PC 20:1_22:6

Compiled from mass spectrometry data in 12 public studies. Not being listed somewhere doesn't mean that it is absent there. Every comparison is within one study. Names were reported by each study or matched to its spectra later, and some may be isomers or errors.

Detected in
- liver (Mus musculus) | 4 studies
- heart (Mus musculus) | 2 studies
- brain (Mus musculus) | 2 studies
- skeletal muscle (Danio rerio) | 1 study
- MIA PaCa-2 cells (Homo sapiens) | 1 study
- PANC-1 cells (Homo sapiens) | 1 study
- kidney (Mus musculus) | 1 study
- skeletal muscle (Mus musculus) | 1 study
- liver tumor (Mus musculus) | 1 study
- blood serum (Mus musculus) | 1 study
- CD8+ T cells (Mus musculus) | 1 study
- blood serum (Rattus norvegicus) | 1 study

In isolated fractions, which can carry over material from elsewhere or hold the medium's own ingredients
- heart, mitochondria (Mus musculus) | 1 study